## Plasma polar metabolites in current versus never smokers (Homo sapiens), COPD cohort

Fasting plasma from adults aged 40 to 80 in a US COPD cohort was compared between current smokers with at least 20 pack-years and people who never smoked. Many of the smokers have COPD. Samples were profiled by hydrophilic interaction chromatography with negative-mode mass spectrometry. Smoking induces the liver enzyme CYP1A2, which starts caffeine breakdown.

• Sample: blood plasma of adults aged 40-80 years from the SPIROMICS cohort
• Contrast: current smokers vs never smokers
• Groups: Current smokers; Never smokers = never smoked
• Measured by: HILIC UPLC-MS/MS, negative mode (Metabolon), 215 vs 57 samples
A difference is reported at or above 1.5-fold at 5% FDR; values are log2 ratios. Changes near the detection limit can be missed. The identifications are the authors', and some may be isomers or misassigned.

Of 82 compounds tested, 2 were higher and none lower in “Current smokers” than in “Never smokers”.

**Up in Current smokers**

| compound | log2 fold change | q |
| --- | --- | --- |
| 5-Acetylamino-6-formylamino-3-methyluracil | +0.8 | 0.0009 |
| 5-Acetylamino-6-amino-3-methyluracil | +0.8 | 0.01 |

Both metabolites found higher in smokers are uracil derivatives made from caffeine through CYP1A2 and NAT2 acting on paraxanthine. Higher levels may reflect faster caffeine metabolism from CYP1A2 induction, or simply more coffee drinking among smokers. Because this is an observational comparison, the groups may also differ in COPD status, diet and other habits.